Homo sapiens LYZ (Lysozyme C) (entries 1 to 206 of 619)

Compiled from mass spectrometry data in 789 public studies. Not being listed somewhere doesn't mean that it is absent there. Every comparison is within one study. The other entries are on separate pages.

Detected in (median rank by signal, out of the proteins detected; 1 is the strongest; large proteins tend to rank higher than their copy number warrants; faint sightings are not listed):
- dental plaque (microbial community with Homo sapiens) | rank 2 of 2500 (1 study)
- tear fluid | rank 3 of 1800 (9 studies, middle half 1 to 4)
- arterial media | rank 2 of 670 (1 study)
- tear fluid and conjunctival cells | rank 3 of 1100 (1 study)
- peripheral blood AML blasts | rank 7 of 5500 (1 study)
- bone marrow | rank 6 of 3800 (2 studies, 2 to 10)
- ocular surface | rank 4 of 1600 (1 study)
- peripheral blood leukemia cells | rank 11 of 5600 (3 studies, 7 to 57)
- intermediate monocytes | rank 10 of 4100 (1 study)
- pelvis | rank 13 of 5400 (1 study)
- salivary gland stones | rank 2 of 190 (2 studies, 1 to 4)
- vertebra | rank 14 of 5700 (1 study)
- bronchoalveolar lavage fluid (Homo sapiens with Severe acute respiratory syndrome coronavirus 2) | rank 7 of 720 (1 study)
- bronchoalveolar lavage fluid | rank 12 of 1800 (5 studies, 1 to 240)
- blood neutrophils | rank 17 of 3500 (10 studies, middle half 14 to 19)
- monocytes | rank 16 of 2900 (4 studies, 4 to 22)
- intervertebral disc (Homo sapiens with Mycobacterium tuberculosis) | rank 12 of 1400 (1 study)
- vertebra bone marrow | rank 24 of 5400 (1 study)
- neutrophils | rank 20 of 2900 (5 studies, 11 to 400)
- AML blasts | rank 28 of 5800 (2 studies, 13 to 44)
- pelvis bone marrow | rank 29 of 5500 (1 study)
- saliva (microbial community with Homo sapiens) | rank 14 of 1200 (2 studies, 12 to 16)
- breast milk | rank 9 of 460 (1 study)
- monocytes (Homo sapiens with Zika virus) | rank 23 of 2800 (1 study)
- SIG-M5 cells | rank 37 of 5800 (1 study)
- mobilized peripheral blood CD34+ cells | rank 45 of 8300 (1 study)
- gingival crevicular fluid (Homo sapiens with microbial community) | rank 25 of 2500 (1 study)
- skeletal muscle interstitial fluid | rank 10 of 380 (1 study)
- upper respiratory tract swabs (Homo sapiens with Severe acute respiratory syndrome coronavirus 2) | rank 18 of 1200 (1 study)
- sputum | rank 18 of 960 (5 studies, 11 to 37)
- gingival crevicular fluid | rank 20 of 880 (1 study)
- NP/inner annulus fibrosus | rank 23 of 990 (1 study)
- inner annulus fibrosus | rank 23 of 970 (1 study)
- skull | rank 48 of 4200 (2 studies, 30 to 66)
- bone marrow leukemic blasts | rank 35 of 2200 (1 study)
- buccal epithelial cells | rank 17 of 440 (1 study)
- white blood cells | rank 38 of 2100 (2 studies, 17 to 58)
- PL-21 cells | rank 62 of 5700 (1 study)
- outer annulus fibrosus | rank 32 of 1500 (1 study)
- head and neck squamous cell carcinoma tumor | rank 83 of 9200 (1 study)
- articular cartilage | rank 22 of 630 (3 studies, 7 to 32)
- leukemic stem/progenitor cells | rank 82 of 7800 (1 study)
- nucleus pulposus | rank 21 of 450 (2 studies, 17 to 25)
- trigeminal ganglion | rank 49 of 2300 (1 study)
- intervertebral disc | rank 28 of 750 (2 studies, 19 to 38)
- lung alveoli | rank 43 of 1700 (1 study)
- skull bone marrow | rank 69 of 4300 (1 study)
- Mono-Mac-6 cells | rank 90 of 6000 (1 study)
- CD34+ hematopoietic stem/progenitor cells | rank 100 of 7000 (1 study)
- dental calculus (microbial community with Homo sapiens) | rank 11 of 78 (5 studies, 5 to 20)
- acute myeloid leukemia cells | rank 82 of 4300 (1 study)
- leukocytes | rank 38 of 880 (1 study)
- uterine fluid | rank 65 of 2400 (1 study)
- vertebral bone marrow | rank 38 of 760 (1 study)
- rectal cancer | rank 92 of 4000 (1 study)
- drain fluid | rank 56 of 1500 (1 study)
- alveoli | rank 55 of 1400 (1 study)
- saliva | rank 34 of 500 (16 studies, middle half 23 to 54)
- articular cartilage deep zone | rank 15 of 99 (1 study)
- cartilage | rank 39 of 620 (1 study)
- jejunal enteroids | rank 130 of 6700 (1 study)
- stratum corneum | rank 96 of 3500 (1 study)
- low-density neutrophils | rank 95 of 3200 (1 study)
- VL-17A cells | rank 130 of 6100 (1 study)
- nasopharyngeal swab (Homo sapiens with Severe acute respiratory syndrome coronavirus 2) | rank 17 of 100 (1 study)
- EOL-1 cells | rank 130 of 5900 (1 study)
- mature scar | rank 66 of 1400 (1 study)
- MV4-11 cells | rank 150 of 6300 (6 studies, 7 to 840)
- epithelium overlying fibroblastic foci | rank 95 of 2500 (1 study)
- pancreatic ductal adenocarcinoma xenograft (Homo sapiens with Mus musculus) | rank 100 of 2800 (1 study)
- aortic valve | rank 120 of 3800 (1 study)
- myotubes | rank 140 of 4800 (1 study)
- enteroids | rank 160 of 6300 (1 study)
- lung adenocarcinoma | rank 140 of 4800 (2 studies, 130 to 140)
- municipal wastewater influent (microbial community with Homo sapiens) | rank 190 of 9000 (1 study)
- dental calculus | rank 12 of 38 (4 studies, 11 to 16)
- circulating osteoprogenitor cells | rank 110 of 2900 (1 study)
- articular cartilage middle zone | rank 22 of 110 (1 study)
- CD34+ bone marrow cells | rank 140 of 4100 (1 study)
- ML-2 cells | rank 170 of 5800 (1 study)
- thoracic aorta | rank 180 of 6800 (1 study)
- nasal secretions | rank 82 of 1400 (1 study)
- gastric tumor tissue | rank 86 of 1500 (1 study)
- small airway | rank 120 of 2600 (1 study)
- articular chondrocytes | rank 190 of 7200 (1 study)
- olfactory mucosa | rank 140 of 3300 (1 study)
- MOLM-13 cells | rank 220 of 7600 (2 studies, 100 to 350)
- duodenum | rank 110 of 1500 (1 study)
- nasal mucosa | rank 140 of 2400 (2 studies, 140 to 150)
- mural thrombus | rank 120 of 1700 (1 study)
- kidney stone | rank 60 of 400 (1 study)
- B cells | rank 170 of 2900 (3 studies, 27 to 1200)
- oral squamous cell carcinoma | rank 210 of 4600 (1 study)
- liver metastasis | rank 280 of 7000 (1 study)
- intestinal epithelial cell monolayers | rank 240 of 5500 (1 study)
- kidney | rank 170 of 2500 (9 studies, middle half 160 to 410)
- aqueous humor | rank 91 of 700 (7 studies, 42 to 110)
- dentin | rank 38 of 120 (1 study)
- lymph | rank 56 of 250 (1 study)
- kidney tubules | rank 260 of 5000 (1 study)
- amniotic fluid | rank 160 of 1700 (2 studies, 140 to 170)
- umbilical cord blood | rank 180 of 2200 (1 study)
- CHP-212 cells | rank 160 of 1900 (1 study)
- carotid artery | rank 130 of 1200 (2 studies, 130 to 140)
- femoral artery | rank 230 of 3600 (1 study)
- vertebral bone | rank 73 of 360 (1 study)
- MM6 cells | rank 300 of 5900 (1 study)
- NUGC-4 cells | rank 190 of 2300 (1 study)
- fibroblastic foci | rank 180 of 2000 (2 studies, 90 to 270)
- cerebrospinal fluid (Homo sapiens with Streptococcus pneumoniae) | rank 52 of 160 (1 study)
- bile duct | rank 220 of 2800 (2 studies, 210 to 220)
- metastatic pancreatic ductal adenocarcinoma tumor | rank 350 of 7000 (1 study)
- surgical drain fluid | rank 180 of 1700 (1 study)
- lung | rank 230 of 2900 (10 studies, middle half 190 to 520)
- OCI-AML2 cells | rank 310 of 5200 (2 studies, 140 to 480)
- lung tumor | rank 300 of 4700 (5 studies, 110 to 1400)
- cervix | rank 93 of 460 (1 study)
- sonicate fluid | rank 190 of 1900 (2 studies, 190 to 200)
- stool | rank 86 of 370 (1 study)
- endometrial organoids | rank 150 of 1100 (1 study)
- pancreatic stroma | rank 200 of 2000 (1 study)
- anterior lens capsule | rank 340 of 5500 (1 study)
- infrarenal aorta | rank 220 of 2300 (1 study)
- colorectal adenoma | rank 340 of 5200 (2 studies, 230 to 450)
- HT-29 cells | rank 400 of 6800 (5 studies, 120 to 890)
- skin dermal-epidermal junction | rank 150 of 920 (1 study)
- abdominal aorta | rank 120 of 600 (1 study)
- kidney cortex | rank 330 of 4600 (2 studies, 160 to 500)
- 3D intestinal model | rank 160 of 1100 (1 study)
- vitreous humor | rank 120 of 600 (4 studies, 110 to 190)
- feces | rank 120 of 610 (1 study)
- monocyte-derived dendritic cells | rank 230 of 2100 (1 study)
- skeletal muscle fibers | rank 230 of 2000 (6 studies, 52 to 1400)
- lung airway cells | rank 200 of 1500 (1 study)
- red blood cells | rank 120 of 480 (3 studies, 64 to 120)
- metastatic tumor | rank 250 of 2100 (1 study)
- occipital artery | rank 360 of 4200 (1 study)
- honeycomb cyst airway | rank 330 of 3500 (1 study)
- exocrine pancreas parenchyma | rank 280 of 2500 (1 study)
- transplanted colon organoids | rank 390 of 4700 (1 study)
- distal colon | rank 230 of 1600 (1 study)
- peripheral blood leukocytes | rank 370 of 4100 (1 study)
- macrophages | rank 350 of 3600 (2 studies, 67 to 630)
- colon organoids | rank 500 of 7500 (1 study)
- colorectal tumor | rank 370 of 4000 (5 studies, 270 to 740)
- melanoma | rank 460 of 6100 (2 studies, 42 to 880)
- ileum | rank 360 of 3500 (1 study)
- wound fluid | rank 170 of 750 (1 study)
- proximal colon | rank 240 of 1600 (1 study)
- feces (microbial community with Homo sapiens) | rank 100 of 260 (5 studies, 44 to 300)
- Purkinje cells | rank 380 of 3400 (1 study)
- cartilage chondrocytes | rank 360 of 3100 (1 study)
- tumor interstitial fluid | rank 310 of 2200 (1 study)
- tubulointerstitium | rank 240 of 1300 (1 study)
- gastric tumor stroma | rank 260 of 1500 (1 study)
- follicular fluid | rank 210 of 980 (1 study)
- inner limiting membrane | rank 180 of 670 (1 study)
- intracranial artery | rank 140 of 420 (1 study)
- temporal artery | rank 450 of 4200 (1 study)
- lymph node | rank 320 of 2000 (1 study)
- epiretinal membrane | rank 240 of 1200 (1 study)
- synovial fluid | rank 140 of 400 (2 studies, 110 to 180)
- monocyte-derived macrophages | rank 450 of 3900 (8 studies, middle half 320 to 630)
- carotid atherosclerotic plaque | rank 400 of 3000 (2 studies, 94 to 720)
- anus | rank 380 of 2600 (1 study)
- pancreatic tumor | rank 380 of 2600 (3 studies, 230 to 510)
- OE19 cells | rank 430 of 3200 (1 study)
- gastric cancer cell lines | rank 660 of 7500 (1 study)
- 3D intestinal model (Homo sapiens with Entamoeba histolytica) | rank 270 of 1200 (1 study)
- soleus muscle | rank 530 of 4700 (2 studies, 430 to 620)
- cerebrospinal fluid | rank 210 of 760 (28 studies, middle half 160 to 240)
- esophagus | rank 530 of 4600 (4 studies, 270 to 750)
- glomerulus | rank 320 of 1600 (6 studies, 60 to 610)
- exocrine pancreas | rank 620 of 5800 (2 studies, 450 to 780)
- tonsil | rank 480 of 3600 (2 studies, 370 to 600)
- 3D bone model | rank 470 of 3300 (1 study)
- glomeruli | rank 230 of 790 (5 studies, 100 to 370)
- stool microbiome (microbial community with Homo sapiens) | rank 220 of 720 (1 study)
- jejunal mucosa | rank 680 of 6400 (1 study)
- Burkitt lymphoma tumor | rank 590 of 4900 (1 study)
- skin | rank 410 of 2300 (12 studies, middle half 200 to 720)
- OCI-AML3 cells | rank 610 of 5100 (2 studies, 300 to 920)
- meninges | rank 450 of 2800 (2 studies, 86 to 820)
- lymph node perfusate | rank 330 of 1500 (1 study)
- terminal ileum | rank 340 of 1500 (1 study)
- ovary | rank 420 of 2300 (1 study)
- intestine | rank 440 of 2400 (2 studies, 310 to 570)
- right atrial appendage | rank 570 of 3900 (1 study)
- CD4+CCR6+ T cells | rank 640 of 5000 (1 study)
- U1 cells (Homo sapiens with Human immunodeficiency virus 1) | rank 730 of 6400 (1 study)
- OCI-AML5 cells | rank 710 of 5900 (1 study)
- U937 cells | rank 630 of 4600 (4 studies, 400 to 1200)
- blood plasma (Homo sapiens with Severe acute respiratory syndrome coronavirus 2) | rank 160 of 290 (1 study)
- choroid plexus organoids | rank 760 of 6300 (1 study)
- chronic lymphocytic leukemia cells | rank 610 of 4000 (2 studies, 280 to 950)
- endometrium | rank 610 of 4000 (1 study)
- blood plasma | rank 190 of 370 (41 studies, middle half 180 to 240)
- exhaled breath condensate | rank 170 of 270 (1 study)
- peripheral blood mononuclear cells | rank 780 of 5900 (5 studies, 19 to 1500)
- heart | rank 560 of 3000 (4 studies, 91 to 860)
- SKM-1 cells | rank 790 of 6000 (1 study)
- lens capsule | rank 270 of 680 (2 studies, 200 to 330)
- thrombus | rank 430 of 1800 (2 studies, 64 to 800)
- KM12L4a cells | rank 770 of 5600 (1 study)
- breast tumor | rank 590 of 3200 (9 studies, middle half 510 to 800)
- type 1 skeletal muscle fibers | rank 460 of 1900 (1 study)